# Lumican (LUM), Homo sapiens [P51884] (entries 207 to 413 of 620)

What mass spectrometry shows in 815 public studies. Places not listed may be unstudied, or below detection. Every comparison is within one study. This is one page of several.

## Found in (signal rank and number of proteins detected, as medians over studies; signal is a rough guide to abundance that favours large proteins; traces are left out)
- stem cell-derived cardiomyocyte aggregates  no. 710 of 4000 (1 study)
- type 2 skeletal muscle fibers  no. 500 of 1900 (1 study)
- colon goblet cells  no. 950 of 6800 (1 study)
- tear fluid  no. 660 of 3000 (5 studies, 470 to 1100)
- mesangial cells  no. 1000 of 6800 (1 study)
- embryoid bodies  no. 870 of 4700 (1 study)
- cultured adipocytes  no. 980 of 6000 (1 study)
- type 1 skeletal muscle fibers  no. 560 of 1900 (1 study)
- glioblastoma  no. 850 of 4300 (4 studies, 650 to 3600)
- vertebral bone marrow  no. 360 of 760 (1 study)
- cerebral organoids  no. 1200 of 7500 (3 studies, 500 to 4400)
- HFFF-TERT fibroblasts (Homo sapiens with human cytomegalovirus)  no. 1100 of 5800 (1 study)
- pelvis  no. 1000 of 5400 (1 study)
- honeycomb cyst airway  no. 860 of 3500 (1 study)
- fibroblasts (Homo sapiens with Human betaherpesvirus 5)  no. 1300 of 6900 (1 study)
- SNU-387 cells  no. 1200 of 6300 (2 studies, 120 to 2400)
- cardiac microtissues  no. 840 of 2800 (1 study)
- WI-38 cells  no. 800 of 2500 (1 study)
- thrombus  no. 770 of 2300 (1 study)
- HFFF2 cells  no. 1300 of 6700 (1 study)
- lung airway cells  no. 650 of 1500 (1 study)
- Tig120 fibroblasts  no. 1000 of 3500 (1 study)
- BJ fibroblasts  no. 860 of 2500 (1 study)
- small airway  no. 890 of 2600 (1 study)
- cytotrophoblast progenitor cells  no. 950 of 2900 (1 study)
- alveoli  no. 670 of 1400 (1 study)
- hippocampal graft (Homo sapiens with Mus musculus)  no. 1600 of 7600 (1 study)
- tubulointerstitium  no. 700 of 1300 (1 study)
- dermal fibroblasts  no. 1400 of 5000 (9 studies, middle half 1000 to 2000)
- saliva  no. 620 of 900 (3 studies, 530 to 650)
- gastric tumor tissue  no. 800 of 1500 (1 study)
- HCA2 fibroblasts  no. 930 of 2000 (1 study)
- tear fluid and conjunctival cells  no. 690 of 1100 (1 study)
- SaOS-2 cells  no. 1600 of 5400 (2 studies, 290 to 2900)
- RT-112 cells  no. 1100 of 2600 (1 study)
- HEL cells  no. 1700 of 5500 (1 study)
- pelvis bone marrow  no. 1700 of 5500 (1 study)
- fibroblasts (Homo sapiens with Murine respirovirus)  no. 2000 of 7300 (1 study)
- glioblastoma tumor  no. 1300 of 3100 (1 study)
- bone marrow mesenchymal stromal cells  no. 1600 of 4800 (2 studies, 1500 to 1800)
- skin fibroblasts  no. 1500 of 4100 (7 studies, 640 to 2300)
- CD8+ T cells  no. 1200 of 2600 (1 study)
- fibroblasts  no. 1900 of 6800 (5 studies, 1300 to 4300)
- iPSC-derived endothelial cells  no. 2000 of 6700 (1 study)
- placenta barrier model  no. 2000 of 7000 (1 study)
- HFFF-TERT fibroblasts  no. 2000 of 6900 (2 studies, 1200 to 2800)
- HFF-1 cells  no. 2100 of 7200 (2 studies, 1300 to 2800)
- testis  no. 1500 of 3900 (2 studies, 370 to 2700)
- 1BR3-hTERT cells  no. 2100 of 7400 (1 study)
- coronary artery smooth muscle cells  no. 1500 of 3600 (2 studies, 510 to 2600)
- Ewing sarcoma xenograft tumors (Homo sapiens with Mus musculus)  no. 2000 of 5600 (1 study)
- vertebra bone marrow  no. 2000 of 5400 (1 study)
- esophageal epithelium  no. 1400 of 2500 (1 study)
- SCaBER cells  no. 2000 of 5400 (1 study)
- astrocytes  no. 2100 of 5600 (1 study)
- cardiac fibroblasts  no. 1800 of 3900 (1 study)
- HFFF-TERT fibroblasts (Homo sapiens with Vaccinia virus)  no. 2400 of 6900 (2 studies, 1900 to 2900)
- SK-N-BE(2) cells  no. 2600 of 7600 (1 study)
- high-grade glioma  no. 2100 of 4600 (1 study)
- hTERT-BJ-5ta fibroblasts  no. 1500 of 2300 (1 study)
- HFF-1 cells (Homo sapiens with Human betaherpesvirus 5)  no. 2300 of 5100 (1 study)
- dental plaque (microbial community with Homo sapiens)  no. 1700 of 2500 (1 study)
- KM12SM cells  no. 2800 of 6700 (1 study)
- foreskin fibroblasts  no. 1800 of 3000 (3 studies, 1700 to 1800)
- myospheres  no. 1700 of 2500 (1 study)
- monocytes  no. 2100 of 3900 (1 study)
- ECRF24 cells  no. 2000 of 3300 (1 study)
- synovial fibroblasts  no. 2700 of 6000 (1 study)
- HFF cells infected with parasites (Toxoplasma gondii with Homo sapiens)  no. 2300 of 4000 (1 study)
- frontal lobe  no. 2000 of 3000 (1 study)
- IMR-90 cells  no. 3200 of 7500 (1 study)
- motor cortex  no. 2000 of 3000 (1 study)
- monocyte-derived macrophages  no. 2900 of 6300 (2 studies, 2600 to 3200)
- anterior lens capsule  no. 2700 of 5500 (1 study)
- BJ-5ta cells  no. 3000 of 6400 (1 study)
- pancreatic cancer cells  no. 2400 of 4000 (1 study)
- brain  no. 2900 of 5700 (2 studies, 2800 to 2900)
- Hs 578T cells  no. 2900 of 5600 (2 studies, 2500 to 3300)
- premotor cortex  no. 2300 of 3700 (1 study)
- Huh7 cells  no. 3600 of 8200 (3 studies, 2300 to 4500)
- T cells  no. 2300 of 3400 (1 study)
- skeletal muscle myotubes  no. 2400 of 3600 (1 study)
- intermediate monocytes  no. 2600 of 4100 (1 study)
- stratum corneum  no. 2400 of 3500 (1 study)
- HUVEC  no. 3700 of 7900 (2 studies, 3600 to 3800)
- astrocytes (Homo sapiens with Severe acute respiratory syndrome coronavirus 2)  no. 3200 of 5600 (1 study)
- fibroblasts (Homo sapiens with human cytomegalovirus)  no. 3400 of 6600 (1 study)
- granulosa cells  no. 3300 of 5700 (1 study)
- white matter  no. 3200 of 5200 (2 studies, 2400 to 4000)
- cerebral cortex  no. 3500 of 6200 (2 studies, 2300 to 4700)
- HFFF-TERT fibroblasts (Homo sapiens with Human betaherpesvirus 5)  no. 3800 of 7000 (2 studies, 2300 to 5200)
- astrocytes (Homo sapiens with Human immunodeficiency virus 1 with Severe acute respiratory syndrome coronavirus 2)  no. 3400 of 5600 (1 study)
- mesenchymal stem cells  no. 3800 of 6900 (2 studies, 2500 to 5100)
- NCI-H660 cells  no. 4500 of 9500 (1 study)
- HFFF2 cells (Homo sapiens with Human betaherpesvirus 5)  no. 3800 of 6800 (1 study)
- substantia nigra  no. 3400 of 5200 (1 study)
- iPSC-derived macrophages  no. 4600 of 9100 (1 study)
- DLD-1 cells  no. 4700 of 9300 (2 studies, 4600 to 4700)
- MDA-MB-231 cells  no. 4100 of 7000 (2 studies, 2900 to 5400)
- sperm  no. 4100 of 6800 (2 studies, 3300 to 5000)
- cholangiocytes  no. 4400 of 7500 (1 study)
- memory T cells  no. 3800 of 5500 (1 study)
- SW480 cells  no. 4400 of 6900 (1 study)
- kidney tubular epithelial cells  no. 5200 of 9200 (1 study)
- SW620 cells  no. 4400 of 6800 (1 study)
- U2OS cells  no. 4800 of 7800 (4 studies, 3200 to 5000)
- HEK293 cells  no. 5200 of 8900 (3 studies, 3300 to 5900)
- colon organoids  no. 4700 of 7500 (1 study)
- HCT116 cells  no. 5900 of 11000 (1 study)
- BE(2)-C cells  no. 5000 of 7400 (1 study)
- embryonic stem cells  no. 5600 of 8900 (1 study)
- prefrontal cortex  no. 5700 of 8500 (1 study)
- SK-MEL-28 cells  no. 6900 of 11000 (1 study)
- prostate cancer cells  no. 6700 of 9600 (1 study)

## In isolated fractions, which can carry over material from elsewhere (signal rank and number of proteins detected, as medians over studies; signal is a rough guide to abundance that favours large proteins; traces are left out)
- cerebral organoids, culture medium  no. 1 of 79 (1 study)
- articular cartilage explants, culture medium  no. 5 of 460 (1 study)
- amniotic fluid, depleted of abundant proteins (Homo sapiens with Human cytomegalovirus)  no. 8 of 960 (1 study)
- aorta, anion exchange late peak  no. 9 of 1200 (1 study)
- aorta, anion exchange early peak  no. 12 of 1200 (1 study)
- omentum, extracellular matrix  no. 11 of 730 (1 study)
- adipose-derived stem cells, culture medium  no. 11 of 700 (1 study)
- aortic valve, core matrisome extract  no. 12 of 740 (1 study)
- osteochondral explant culture medium, culture medium  no. 10 of 450 (1 study)
- dermis, guanidine-extractable matrix  no. 6 of 140 (1 study)
- lung, soluble fraction  no. 25 of 2300 (1 study)
- lung, insoluble fraction  no. 20 of 1400 (1 study)
- adipose-derived mesenchymal stromal cells, culture medium  no. 16 of 870 (4 studies, 5 to 92)
- skin, cellular extract  no. 22 of 1500 (1 study)
- bone marrow mesenchymal stromal cells, culture medium  no. 20 of 1100 (2 studies, 8 to 33)
- amniotic fluid, extracellular vesicles  no. 38 of 3400 (3 studies, 32 to 68)
- hBMSC-TERT cells, culture medium  no. 9 of 180 (1 study)
- LN-308 cells, culture medium  no. 23 of 1100 (1 study)
- dermal fibroblasts, culture medium  no. 18 of 540 (3 studies, 6 to 32)
- atherosclerotic plaque, culture medium  no. 17 of 470 (1 study)
- mesenchymal stromal cells, extracellular vesicles  no. 39 of 2200 (1 study)
- amniotic mesenchymal stem cells, culture medium  no. 30 of 970 (1 study)
- mesenchymal stromal cells, culture medium  no. 12 of 150 (1 study)
- dermis, salt-extractable matrix  no. 25 of 640 (1 study)
- mesenchymal stem cells, culture medium  no. 31 of 950 (1 study)
- adipose-derived mesenchymal stem cells, culture medium  no. 17 of 270 (1 study)
- cancer-associated fibroblasts, culture medium  no. 50 of 2300 (2 studies, 47 to 54)
- dental pulp stem cells, culture medium  no. 51 of 2300 (1 study)
- adipocytes, culture medium  no. 43 of 1600 (1 study)
- aorta, whole extract  no. 40 of 1200 (1 study)
- fibroblasts, culture medium  no. 34 of 620 (1 study)
- ASC52telo cells, extracellular vesicles  no. 83 of 3700 (1 study)
- synovial fluid, depleted of abundant proteins  no. 26 of 350 (1 study)
- stem cells from human exfoliated deciduous teeth, culture medium  no. 65 of 2100 (1 study)
- 3D airway model, culture medium  no. 11 of 48 (1 study)
- brain microvascular endothelial cells, extracellular vesicles  no. 62 of 1500 (1 study)
- fallopian tube, extracellular matrix-enriched fraction  no. 18 of 120 (1 study)
- fimbria, extracellular matrix-enriched fraction  no. 18 of 110 (1 study)
- anterior tibialis tendon, fascicles  no. 15 of 78 (1 study)
- lung scaffold, decellularized extracellular matrix  no. 38 of 480 (1 study)
- bone marrow mesenchymal stem cells, culture medium  no. 52 of 760 (2 studies, 15 to 88)
- pancreatic cancer cells, culture medium  no. 68 of 1300 (1 study)
- urine, extracellular vesicles  no. 88 of 2200 (4 studies, 37 to 230)
- anterior tibialis tendon, interfascicular matrix  no. 20 of 110 (1 study)
- blood, depleted of abundant proteins  no. 51 of 710 (1 study)
- ovary, extracellular matrix-enriched fraction  no. 29 of 220 (1 study)
- Achilles tendon, fascicles  no. 15 of 59 (1 study)
- skin, soluble ECM extract  no. 52 of 700 (1 study)
- AsPC-1 cells, culture medium  no. 73 of 1300 (1 study)
- pancreatic cancer stem cells, culture medium  no. 75 of 1400 (1 study)
- palmar fascia, culture medium  no. 24 of 140 (1 study)
- MHCC97L cells, culture medium  no. 68 of 1100 (1 study)
- Achilles tendon, interfascicular matrix  no. 22 of 95 (1 study)
- blood vessel organoids, secretome  no. 51 of 510 (1 study)
- palmar fascia, decellularized extracellular matrix  no. 47 of 430 (1 study)
- C91/PL cells, virions (Homo sapiens with Human T-lymphotropic virus 1)  no. 100 of 2100 (1 study)
- aqueous humor, depleted of abundant proteins  no. 55 of 530 (1 study)
- blood serum, depleted of abundant proteins  no. 56 of 500 (16 studies, middle half 48 to 79)
- bronchoalveolar lavage fluid, depleted of abundant proteins  no. 90 of 1200 (2 studies, 78 to 100)
- blood plasma, depleted of abundant proteins  no. 59 of 510 (39 studies, middle half 52 to 70)
- placenta, extracellular matrix  no. 89 of 1100 (1 study)
- breast adipose tissue, extracellular vesicles  no. 130 of 2300 (1 study)
- blood plasma, extracellular vesicles  no. 80 of 870 (4 studies, 22 to 190)
- ascites, depleted of abundant proteins  no. 62 of 420 (1 study)
- blood plasma, depleted of abundant proteins (Homo sapiens with Salmonella enterica)  no. 58 of 350 (1 study)
- cardiac fibroblasts, culture medium  no. 43 of 160 (1 study)
- primary NK cells, extracellular vesicles  no. 140 of 1700 (1 study)
- breast, extracellular matrix  no. 80 of 540 (1 study)
- appendix, lysosome-enriched fraction  no. 170 of 2100 (1 study)
- amniotic epithelial cells, culture medium  no. 110 of 890 (1 study)
- pancreatic stellate cells, culture medium  no. 170 of 2100 (1 study)
- LN-229 cells, culture medium  no. 52 of 200 (1 study)
- myotubes, culture medium  no. 190 of 2500 (1 study)
- cerebrospinal fluid, depleted of abundant proteins  no. 110 of 750 (3 studies, 94 to 150)
- vitreous humor, depleted of abundant proteins  no. 57 of 210 (1 study)
- iPSC-derived cardiomyocytes, culture medium  no. 160 of 1500 (1 study)
- ascites, soluble fraction  no. 81 of 380 (1 study)
- IMR-90 cells, culture medium  no. 71 of 270 (1 study)
- aorta, heparin cation exchange peak  no. 190 of 1900 (1 study)
- musculoskeletal amyloidoma, Congo red-positive regions  no. 71 of 260 (1 study)
- glioblastoma cells, culture medium  no. 220 of 2400 (1 study)
- 3D bone model, culture medium  no. 220 of 2300 (1 study)
- MRC-5 cells, extracellular vesicles  no. 140 of 830 (1 study)
- kidney machine perfusate, depleted of abundant proteins  no. 120 of 600 (1 study)
- endometrial stromal cells, culture medium  no. 120 of 620 (1 study)
- ascites, extracellular vesicles  no. 200 of 1600 (2 studies, 3 to 400)
- liver, RIPA-insoluble fraction  no. 200 of 1600 (1 study)
- HCC4018 cells, culture medium  no. 200 of 1500 (1 study)
- skin fibroblasts, extracellular vesicles  no. 120 of 520 (1 study)
- placenta, culture medium  no. 100 of 360 (1 study)
- carotid atherosclerotic plaque, extracellular vesicles  no. 180 of 980 (2 studies, 160 to 200)
- NALM-6 cells, SMA-resistant membranes  no. 140 of 580 (1 study)
- pericardial fluid, depleted of abundant proteins  no. 110 of 380 (1 study)